**Salmonella Typhimurium polar metabolites at 20 h versus 4 h in virulence-inducing LPM medium**

Salmonella Typhimurium ATCC 14028 was grown in an acidic, low-magnesium, low-iron minimal medium with glycerol (LPM), which mimics the host-cell vacuole and induces virulence genes. Cells harvested after 20 hours, by which time growth has likely slowed toward stationary phase, are compared with cells harvested after 4 hours. Polar metabolites were profiled by gas chromatography–mass spectrometry.

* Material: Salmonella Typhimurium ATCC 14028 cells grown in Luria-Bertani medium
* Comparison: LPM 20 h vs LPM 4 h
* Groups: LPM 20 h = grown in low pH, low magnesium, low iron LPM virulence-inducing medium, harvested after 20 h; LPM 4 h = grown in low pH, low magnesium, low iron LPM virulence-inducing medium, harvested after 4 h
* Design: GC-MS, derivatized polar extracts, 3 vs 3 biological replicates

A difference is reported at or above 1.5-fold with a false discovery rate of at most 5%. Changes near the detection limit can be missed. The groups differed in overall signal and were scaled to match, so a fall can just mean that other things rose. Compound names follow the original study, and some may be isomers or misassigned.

Of 66 compounds tested, 15 were higher and 12 lower in “LPM 20 h” than in “LPM 4 h”.

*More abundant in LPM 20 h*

| name | factor |
| --- | --- |
| Adenosine | 3.3-fold |
| dCMP | 2.9-fold |
| Adenine | 2.6-fold |
| Lysine | 2.5-fold |
| 2,6-Diaminopimelic acid | 2.5-fold |
| AMP | 2.5-fold |
| Glutamic acid | 2.4-fold |
| Cytosine | 2.4-fold |
| Xanthine | 2.4-fold |
| Cysteine | 2.3-fold |
| Tyramine | 2.3-fold |
| Serine | 2.1-fold |
| Phosphoenolpyruvic acid | 1.9-fold |
| Tyrosine | 1.9-fold |
| Histidine | 1.7-fold |

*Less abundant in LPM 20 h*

| compound | factor |
| --- | --- |
| Hypoxanthine | 4.6-fold |
| Threonine | 4-fold |
| Malic acid | 3.5-fold |
| Glyceraldehyde | 3.5-fold |
| Uracil | 3.4-fold |
| Valine | 2.8-fold |
| Succinic acid | 2.7-fold |
| Glucose | 2.2-fold |
| Palmitic acid | 2.1-fold |
| Glucose 6-phosphate | 1.9-fold |
| 1,3-Diaminopropane | 1.8-fold |
| Palmitoleic acid | 1.7-fold |

Nucleosides, nucleotides and bases (adenosine, AMP, dCMP, adenine, cytosine, xanthine) are two- to threefold higher at 20 hours, while hypoxanthine and uracil fall. Lysine and its peptidoglycan-related precursor 2,6-diaminopimelic acid both rise about 2.5-fold. Threonine, valine and the TCA acids malic and succinic acid decline with longer growth.